**Toxoplasma gondii Doublecortin domain-containing protein (TGGT1_256030)**

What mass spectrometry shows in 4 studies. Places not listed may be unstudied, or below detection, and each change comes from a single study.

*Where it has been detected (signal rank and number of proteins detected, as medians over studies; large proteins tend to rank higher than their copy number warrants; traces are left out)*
• tachyzoites | rank 1200 of 4800 (2 studies, 840 to 1600)
• cultured cells | rank 1200 of 2600 (1 study)

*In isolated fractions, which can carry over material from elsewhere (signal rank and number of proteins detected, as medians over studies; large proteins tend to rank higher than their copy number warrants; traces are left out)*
• tachyzoites, cytoskeleton | rank 280 of 980 (1 study)